Mus musculus Ubiquitin carboxyl-terminal hydrolase 36 (Usp36)

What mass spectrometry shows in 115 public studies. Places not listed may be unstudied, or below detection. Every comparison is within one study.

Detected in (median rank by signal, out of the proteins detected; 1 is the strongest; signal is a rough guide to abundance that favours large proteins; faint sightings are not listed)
- MIN6 cells	rank 810 of 8300 (1 study)
- cortical GFP-negative cells	rank 560 of 3200 (1 study)
- ML-1 cells	rank 1500 of 7000 (1 study)
- E0771 cells	rank 1500 of 6000 (1 study)
- Neuro-2a cells	rank 1800 of 7200 (2 studies, 1200 to 2500)
- MH22a cells	rank 1900 of 6300 (1 study)
- Th17 cells	rank 2000 of 6000 (1 study)
- cancer-associated fibroblasts	rank 1900 of 5500 (1 study)
- activated CD4+ T cells	rank 1900 of 4600 (2 studies, 1600 to 2100)
- B cells	rank 2400 of 7500 (1 study)
- B16-F10 cells	rank 2600 of 7400 (1 study)
- CD8+ T cells	rank 2500 of 6800 (11 studies, middle half 2000 to 3100)
- gastruloids	rank 2300 of 5000 (1 study)
- blood progenitor cells	rank 3000 of 8300 (1 study)
- naive CD4+ T cells	rank 2300 of 4500 (1 study)
- pluripotent stem cells	rank 2900 of 7000 (1 study)
- activated B cells	rank 3100 of 7800 (2 studies, 2200 to 4000)
- colon epithelial cells	rank 3100 of 7700 (1 study)
- Th2 cells	rank 3000 of 7200 (2 studies, 2300 to 3700)
- somites	rank 3200 of 7500 (1 study)
- posterior presomitic mesoderm	rank 3200 of 7400 (1 study)
- anterior presomitic mesoderm	rank 3200 of 7500 (1 study)
- mIMCD3 cells	rank 2800 of 5400 (1 study)
- Pfa1 cells	rank 2400 of 4100 (1 study)
- LLC cells	rank 2800 of 5500 (1 study)
- embryonic stem cells	rank 2800 of 5000 (17 studies, middle half 2300 to 2900)
- lymph node T cells	rank 3400 of 7000 (1 study)
- spermatogonia	rank 3200 of 5900 (2 studies, 2700 to 3600)
- CD4+ T cells	rank 3500 of 7200 (4 studies, 2000 to 5300)
- spinal cord neural stem cells	rank 3100 of 5400 (1 study)
- testis	rank 3100 of 5200 (1 study)
- colon epithelium (Mus musculus with Citrobacter rodentium)	rank 3400 of 6300 (1 study)
- lung adenocarcinoma cells	rank 3200 of 5500 (1 study)
- preCFU-E bone marrow progenitors	rank 2900 of 4400 (1 study)
- Ba/F3 cells	rank 3300 of 5700 (1 study)
- embryo	rank 3300 of 5700 (1 study)
- cytotoxic T cells	rank 3600 of 6700 (4 studies, 2900 to 4000)
- T cells	rank 3700 of 6800 (2 studies, 3600 to 3700)
- CGR8 cells	rank 3500 of 6000 (1 study)
- MEF cells	rank 3200 of 5100 (1 study)
- NIH-3T3 cells	rank 3700 of 6800 (3 studies, 3300 to 4400)
- peritoneal macrophages	rank 3800 of 6800 (1 study)
- BMA3.1A7 cells	rank 3500 of 5500 (1 study)
- head	rank 3600 of 5800 (1 study)
- spermatocytes	rank 4000 of 7000 (1 study)
- embryonic fibroblasts	rank 4100 of 7300 (6 studies, 1800 to 5900)
- J774A.1 cells	rank 3700 of 5900 (1 study)
- immortalized bone marrow-derived macrophages	rank 3400 of 4900 (3 studies, 2600 to 4200)
- LM3 cells	rank 3700 of 5800 (1 study)
- IMG microglial cells	rank 4900 of 7700 (2 studies, 4400 to 5400)
- hepatoma cells	rank 5400 of 8600 (1 study)
- cortical neurons	rank 5800 of 8600 (1 study)

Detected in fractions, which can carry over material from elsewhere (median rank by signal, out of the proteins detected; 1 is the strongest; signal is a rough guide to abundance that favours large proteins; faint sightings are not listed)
- pluripotent stem cells, chromatin	rank 610 of 5600 (1 study)
- embryonic stem cells, nucleus	rank 910 of 6700 (1 study)
- embryonic stem cells, chromatin	rank 780 of 3500 (5 studies, 280 to 890)

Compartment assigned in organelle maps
- nucleus, non-chromatin	E14TG2a cells

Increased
- LPS + IL-4 stimulation vs naive — primary B cells from mouse lymph nodes, activated in culture — 21× (n=3)
- activated vs naive — primary B cells from mouse lymph nodes — 10× (n=3)
- LPS and IL-4 (24 h) vs naive — CD19+ B cells sorted from lymph nodes of adult C57BL/6 mice — 5.5× (n=3)
- anti-CD40 (40 h) vs naive — B cells purified from lymph nodes of adult C57BL/6 mice — 1.5× (n=3)
- anti-CD40 + IL-4 (40 h) vs naive — B cells purified from lymph nodes of adult C57BL/6 mice — 6.5× (n=3)
- anti-IgM (40 h) vs naive — B cells purified from lymph nodes of adult C57BL/6 mice — 3.8× (n=3)
- anti-IgM + anti-CD40 (40 h) vs naive — B cells purified from lymph nodes of adult C57BL/6 mice — 6.2× (n=3); this study has 2 more such comparisons
- CD3/CD28 activation for 24 h vs non-stimulated, empty vector — primary CD4+ T cells from mice transduced with an empty vector — 2.6× (n=4)
- CD3/CD28 activation for 48 h vs non-stimulated, empty vector — primary CD4+ T cells from mice transduced with an empty vector — 3× (n=4)
- CD3/CD28 stimulation for 48 h vs not stimulated, Foxk1 knockout — CD8+ T cells from wild-type mice — 3.1× (n=4)
- wild-type C. rodentium-attached cells (6 dpi) vs uninfected — EpCAM+ colonic epithelial cells sorted from distal colon of C57BL/6 mice — 1.3× (n=3)
- CRM12 C. rodentium-attached cells (6 dpi) vs uninfected — EpCAM+ colonic epithelial cells sorted from distal colon of C57BL/6 mice — 1.5× (n=3)
- CYLD-deficient vs wild-type, day 4 of reprogramming — mouse embryonic fibroblasts and early iPSC colonies during reprogramming with Yamanaka factors — 2.1× (n=3)
- day 3 vs day 0 of reprogramming, wild-type — mouse embryonic fibroblasts and early iPSC colonies during reprogramming with Yamanaka factors — 1.8× (n=3)
- day 3 vs day 0 of reprogramming, CYLD-deficient — mouse embryonic fibroblasts and early iPSC colonies during reprogramming with Yamanaka factors — 2.7× (n=3)
- 2iL to serum/LIF for 3 days vs 2iL — mouse E14Tg2a embryonic stem cells — 1.5× (n=3)
- 2iL to serum/LIF for 7 days vs 2iL — mouse E14Tg2a embryonic stem cells — 1.5× (n=3)
- Pam3CSK4 (100 ng/mL, 6 h) vs untreated — immortalized bone-marrow-derived macrophages from mice — 3× (n=3)
- transfected Kdo2-lipid A (1 ng/mL, 24 h) vs untreated — immortalized bone-marrow-derived macrophages from mice — 2.6× (n=3)
- Pam3CSK4 priming then transfected Kdo2-lipid A vs untreated — immortalized bone-marrow-derived macrophages from mice — 2.8× (n=3)
- Pam3CSK4 priming then transfected lipid IVa vs untreated — immortalized bone-marrow-derived macrophages from mice — 3× (n=3)
- LPS (24 h) vs untreated, in MARCKS knockout cells — immortalized mouse macrophages with CRISPR MARCKS knockout — 5.8× (n=3)
- wild-type Citrobacter rodentium infection vs uninfected — intestinal epithelial cells isolated from the colon of mice — 2.5× (n=2)
- low arginine vs normal arginine medium, both with DMSO — mouse MBEC4 brain microvascular endothelial cells — 1.7× (n=3)
- low arginine vs normal arginine medium, both with GCN2iB — mouse MBEC4 brain microvascular endothelial cells — 1.8× (n=3)
- Ndufs4 knockout vs non-targeting control — allograft tumors of mouse melanoma cells grown in C57BL/6 mice — 1.3× (n=4)
- cycloheximide vs control — mouse NIH/3T3 fibroblasts — quantified only in Cycloheximide (n=4)

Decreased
- Myc knockout vs control — splenic follicular B cells from mice, sorted and activated in culture with anti-IgM and IL-4 for 24 h — 2.3× (n=3)
- rapamycin vs no rapamycin, both with anti-IgM + anti-CD40 + IL-4 — primary B cells from mouse lymph nodes, activated in culture — 1.6× (n=3)
- midostaurin (100 nM, 24 h) vs untreated — subcellular fractions of mouse Ba/F3 cells expressing FLT3-ITD in the juxtamembrane domain — 3.7× (n=4)
- Compound 27 Elovl1 inhibitor (7 days) vs vehicle — membrane fraction of bone marrow cells from INR leukemic mice co-cultured with bone marrow endothelial cells — quantified only in 7 d vehicle (n=3)
- C. rodentium-attached vs non-attached cells, wild-type infection at 6 dpi — EpCAM+ colonic epithelial cells sorted from distal colon of C57BL/6 mice — 2.1× (n=3)
- C. rodentium-attached vs non-attached cells, CRM12 infection at 6 dpi — EpCAM+ colonic epithelial cells sorted from distal colon of C57BL/6 mice — 1.5× (n=3)
- 2i + LIF medium vs serum + LIF medium — chromatin purified by SPACE from 46C mouse embryonic stem cells — 2.2× (n=2)
- 50 nM rapamycin (40 h) vs DMSO in Ctu1 knockout cells — mouse EPP2 pancreatic cancer cells with doxycycline-induced Cas9 — 2× (n=5)
- 50 nM rapamycin (40 h) vs DMSO in Elp3 knockout cells — mouse EPP2 pancreatic cancer cells with doxycycline-induced Cas9 — 2× (n=5)
- NPLC0393 vs no NPLC0393, both with CCl4 — liver of male C57BL/6 mice — 1.5× (n=3)
- osmotic stress (sucrose 450 mosm/L, 24 h) vs control medium, both mock transfected — mouse embryonic fibroblast (MEF) cells — 2.4× (n=5)
- osmotic stress (sucrose 450 mosm/L, 24 h) vs control medium, both Bpgm knockdown — mouse embryonic fibroblast (MEF) cells — 3× (n=5)
- tirapazamine-resistant subline (kept in 5 µM tirapazamine) vs parental line — mouse MH22a hepatoma cells — 1.4× (n=3)

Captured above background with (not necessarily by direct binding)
- BirA*-Roquin-1 pull-down vs BirA* alone — streptavidin pull-downs of BirA*-fusion proximity labeling in mouse embryonic fibroblasts (MEFs) — 8.2× (n=4)
- Mta2-GFP pull-down vs untagged control pull-down, both after Mbd3 deletion — anti-GFP pull-downs from nuclear extracts of mouse E14 embryonic stem cells — 3.7× (n=3, technical repeats)
- TAF3 reader-BASU pull-down vs nuclear BASU alone — streptavidin pull-downs of nuclear lysates from mouse embryonic stem cells expressing BASU-tagged constructs — 2.7× (n=4)
- GST-Zfp697 pull-down vs GST alone — GST pull-downs from nuclear extracts of livers of adult male C57BL/6N mice — quantified only in GST-Zfp697 (n=3)

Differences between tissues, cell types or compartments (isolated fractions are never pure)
- GFP-positive interneurons vs GFP-negative cells, both from sham mice — Mus musculus — 2.1× lower (n=6)

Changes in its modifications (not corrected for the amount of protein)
- S18 phosphorylation (B1AQJ2): MEK inhibitor vs DMSO — mouse Ba/F3 pro-B cells expressing JAK2 V617F — quantified only in MEK inhibitor (n=4)
- S512 phosphorylation (B1AQJ2): ruxolitinib and EPO vs EPO alone, wild-type JAK2 — mouse Ba/F3 pro-B cells expressing JAK2 — 2.8× lower (n=4)
- S578 phosphorylation (B1AQJ2): etoposide (0.5 µM, 4 h) vs untreated — mouse embryonic stem cells grown in SILAC medium — 1.9× lower (n=2)
- S578 phosphorylation (B1AQJ2): Fgfr2 lacking exon 18 overexpression vs GFP — mouse NMuMG mammary epithelial cells stably expressing the indicated construct — 1.7× lower (n=4)
- S578 phosphorylation (B1AQJ2): Fgfr2 lacking exon 18 fused to Bicc1 vs full-length Fgfr2 fused to Bicc1 — mouse NMuMG mammary epithelial cells stably expressing the indicated construct — 1.6× lower (n=3)
- S610 phosphorylation (B1AQJ2): ruxolitinib and EPO vs EPO alone, wild-type JAK2 — mouse Ba/F3 pro-B cells expressing JAK2 — 2.2× lower (n=4)
- S610 phosphorylation (B1AQJ2): Ybx1 shRNA knockdown vs non-targeting shRNA — mouse Ba/F3 pro-B cells expressing JAK2 V617F — 3.1× lower (n=4)
- S610 phosphorylation (B1AQJ2): quizartinib (24 h) vs untreated — mouse Ba/F3 cells expressing FLT3-ITD with the insertion in the juxtamembrane domain — 2.9× lower (n=4)
- S610 phosphorylation (B1AQJ2): TrkC D240A;D242A knock-in vs wild type — cortex of 4-6 week-old mice — 1.6× lower (n=4)
- S610 phosphorylation (B1AQJ2): HBSS starvation (1 h) vs fed DMEM, in ULK1-re-expressing cells — ULK1/ULK2 double knockout mouse embryonic fibroblasts — 1.8× lower (n=5)
- S678 phosphorylation (B1AQJ2): HBSS starvation (1 h) vs fed DMEM, in ULK1-re-expressing cells — ULK1/ULK2 double knockout mouse embryonic fibroblasts — 2.2× lower (n=5)
- S716 phosphorylation (B1AQJ2): HBSS starvation (1 h) vs fed DMEM, in ULK1-re-expressing cells — ULK1/ULK2 double knockout mouse embryonic fibroblasts — 2.2× lower (n=5)
- S75 phosphorylation (B1AQJ2): quizartinib (24 h) vs untreated — mouse Ba/F3 cells expressing FLT3-ITD with the insertion in the juxtamembrane domain — 4.4× lower (n=4)
- S75 phosphorylation (B1AQJ2): quizartinib (24 h) vs untreated — mouse Ba/F3 cells expressing FLT3-ITD with the insertion in the tyrosine kinase domain — 6.7× lower (n=4)
- S75 phosphorylation (B1AQJ2): HBSS starvation (1 h) vs fed DMEM, in ULK1-re-expressing cells — ULK1/ULK2 double knockout mouse embryonic fibroblasts — 3.4× lower (n=5)
- S841 phosphorylation (B1AQJ2): HBSS starvation (1 h) vs fed DMEM, in ULK1-re-expressing cells — ULK1/ULK2 double knockout mouse embryonic fibroblasts — 12× lower (n=5)
- S841 phosphorylation (B1AQJ2): day 3 vs day 1 after plating, Erk1 R84H — mouse NIH3T3 cell clones stably expressing human Erk1 — 2.7× lower (n=3)
- S899 phosphorylation (B1AQJ2): Ybx1 shRNA knockdown vs non-targeting shRNA — mouse Ba/F3 pro-B cells expressing JAK2 V617F — 3.1× higher (n=4)
- S899 phosphorylation (B1AQJ2): HBSS starvation (1 h) vs fed DMEM, in ULK1-re-expressing cells — ULK1/ULK2 double knockout mouse embryonic fibroblasts — 7.1× lower (n=5)
- S918 phosphorylation (B1AQJ2): quizartinib (24 h) vs untreated — mouse Ba/F3 cells expressing FLT3-ITD with the insertion in the juxtamembrane domain — 4.3× lower (n=4)
- S918 phosphorylation (B1AQJ2): 72 h of epiblast-like cell induction vs untreated — mouse embryonic stem cells (E14TG2a) differentiated towards epiblast-like cells — 2.9× higher (n=4)
- S918 phosphorylation (B1AQJ2): 450 mOsm/l medium vs 350 mOsm/l control, both at 37 °C — quiescent primary lung fibroblasts from mice, grown to confluence in culture — 1.4× lower (n=2)
- S923 phosphorylation (B1AQJ2): 72 h of epiblast-like cell induction vs untreated — mouse embryonic stem cells (E14TG2a) differentiated towards epiblast-like cells — 3× higher (n=4)
- T577 phosphorylation (B1AQJ2): 4OHT induction of cRAF-ErT2 (2 h) vs non-induced, both with DMSO — Erk1-knockout, Erk2-null mouse embryonic stem cells expressing analogue-sensitive Erk2 Q103A and inducible cRAF-ErT2 — 1.5× higher (n=3)
- T577 phosphorylation (B1AQJ2): 1-NM-PP1 vs DMSO pretreatment, both with 4OHT induction — Erk1-knockout, Erk2-null mouse embryonic stem cells expressing analogue-sensitive Erk2 Q103A and inducible cRAF-ErT2 — 1.6× lower (n=3)